Small molecules in lavender flowers (Lavandula angustifolia) by LC-MS/MS

Lavender flowers were extracted with ethanol and analysed by reversed-phase liquid chromatography with tandem mass spectrometry in positive ion mode. Compounds were named by matching fragment spectra against public spectral libraries; the volatile terpenes of lavender oil are not well captured by this method.

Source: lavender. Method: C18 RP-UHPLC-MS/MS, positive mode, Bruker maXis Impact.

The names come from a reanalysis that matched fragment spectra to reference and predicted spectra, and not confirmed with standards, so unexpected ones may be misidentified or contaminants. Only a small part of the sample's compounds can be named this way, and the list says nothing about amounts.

- 12-Hydroxyjasmonic acid
- Ethyl caffeate
- Phenylalanine
- Sakuranetin
- Salvianolic acid B
- Tryptophan

Salvianolic acid B and ethyl caffeate are caffeic acid derivatives, a class typical of the mint family to which lavender belongs. Ethyl esters such as ethyl caffeate can partly form during extraction with ethanol. Sakuranetin is a methylated flavanone.